Title: unc-112 Protein unc-112, Caenorhabditis elegans [Q18685]

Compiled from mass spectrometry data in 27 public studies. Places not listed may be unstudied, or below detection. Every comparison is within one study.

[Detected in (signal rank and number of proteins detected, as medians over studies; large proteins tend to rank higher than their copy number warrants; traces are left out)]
- young adult  no. 820 of 4900 (3 studies, 640 to 1400)
- whole animal  no. 1000 of 4700 (4 studies, 760 to 1100)
- whole organism  no. 1200 of 4100 (6 studies, 1100 to 1500)
- L4 larva  no. 1200 of 3800 (2 studies, 870 to 1600)
- gravid adult  no. 1300 of 3400 (1 study)
- dauer larva  no. 1200 of 3100 (1 study)
- adult worm  no. 1100 of 2100 (1 study)
- whole body  no. 1800 of 5200 (6 studies, 1400 to 2300)
- larva  no. 1400 of 3300 (1 study)
- whole worm  no. 970 of 1400 (1 study)
- embryo  no. 1100 of 1900 (1 study)

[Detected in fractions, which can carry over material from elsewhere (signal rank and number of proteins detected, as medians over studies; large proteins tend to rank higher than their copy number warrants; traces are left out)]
- whole animal, insoluble fraction  no. 620 of 3900 (1 study)
- whole-animal lysate, insoluble fraction  no. 780 of 2700 (1 study)
- whole-animal lysate, soluble fraction  no. 1100 of 4000 (1 study)

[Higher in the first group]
- adult day 12 vs adult day 2, both control RNAi — whole adult Caenorhabditis elegans worms fed E. coli HT115 — 1.5-fold (n=5)

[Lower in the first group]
- 5-Ph-IAA-AM (SNA-3 degron depletion) vs DMSO — embryo extracts of C. elegans expressing GFP-tagged SNA-2 and auxin-degron-tagged SNA-3 — 2.2-fold (n=2)
- daf-2(e1370) vs wild type, both at day 15 of adulthood — whole adult C. elegans worms — 1.7-fold (n=4)

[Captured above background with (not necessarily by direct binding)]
- anti-Lys48-linked polyubiquitin IP vs anti-FLAG control IP — immunoprecipitates from wild-type Caenorhabditis elegans at day 5 of adulthood — quantified only in K48 polyUb IP (n=3)